**Trypanosoma cruzi Tc00.1047053510669.20 (Gim5A protein, putative)**

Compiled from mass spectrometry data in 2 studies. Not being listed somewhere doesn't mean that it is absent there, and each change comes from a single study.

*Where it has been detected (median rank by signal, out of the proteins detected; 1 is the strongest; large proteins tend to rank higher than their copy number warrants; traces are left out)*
- epimastigotes: #30 of 7500 (1 study)
- trypomastigotes: #46 of 3400 (1 study)
- cultured cells: #42 of 1900 (1 study)
- cultured cells: #49 of 1900 (1 study)
- amastigotes: #90 of 4700 (1 study)

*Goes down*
- amastigote vs epimastigote stage, in Trypanosoma cruzi CL Brener parasites: 2.4-fold (n=8)